== VWA5A (von Willebrand factor A domain containing 5A) in Equus caballus ==

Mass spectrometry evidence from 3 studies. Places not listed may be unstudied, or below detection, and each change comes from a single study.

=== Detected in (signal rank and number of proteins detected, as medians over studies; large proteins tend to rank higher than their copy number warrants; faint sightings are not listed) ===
* common digital extensor tendon; rank 1700 of 3800 (1 study)
* superficial digital flexor tendon; rank 2100 of 4600 (1 study)
* deep digital flexor tendon; rank 2000 of 3900 (1 study)
* myofibroblasts; rank 2200 of 3200 (1 study)
* right atrium; rank 2900 of 4800 (1 study)
* left atrium; rank 3000 of 4500 (1 study)
* right ventricle; rank 3100 of 4600 (1 study)
* left ventricle; rank 3100 of 4500 (1 study)